== Acylcarnitines in skeletal muscle of obese adults with low adipose fatty acid release ==

Acylcarnitines carry fatty acyl groups into mitochondria for beta-oxidation, and their pattern in tissue reflects how fat is being handled. They were measured by targeted triple-quadrupole LC-MS/MS. The samples were muscle biopsies from obese adults with a low rate of fatty acid release from adipose tissue, taken before a hyperinsulinemic-euglycemic clamp.

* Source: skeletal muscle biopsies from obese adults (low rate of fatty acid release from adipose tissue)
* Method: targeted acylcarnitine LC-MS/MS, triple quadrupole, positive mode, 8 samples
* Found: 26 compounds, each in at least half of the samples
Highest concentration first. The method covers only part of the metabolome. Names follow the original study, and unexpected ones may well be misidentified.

* Carnitine
* CAR 2:0
* CAR 18:2
* CAR 16:0
* CAR 18:1
* CAR 16:1
* CAR 12:0
* CAR 3:0
* CAR 14:1
* CAR 14:0
* CAR 14:2
* CAR 4:0
* CAR 20:4
* CAR 10:0
* CAR 8:0
* CAR 12:1
* CAR 18:2;OH
* CAR 5:0
* CAR 18:3
* CAR 8:1
* CAR 5:0-DC
* CAR 10:1
* CAR 14:0;OH
* CAR 12:0;OH
* CAR 16:0;OH
* CAR 20:0

Free carnitine and acetylcarnitine account for most of the pool. Long-chain species (CAR 18:2, 16:0, 18:1) are the next most abundant. Hydroxylated intermediates of beta-oxidation are present only at low levels.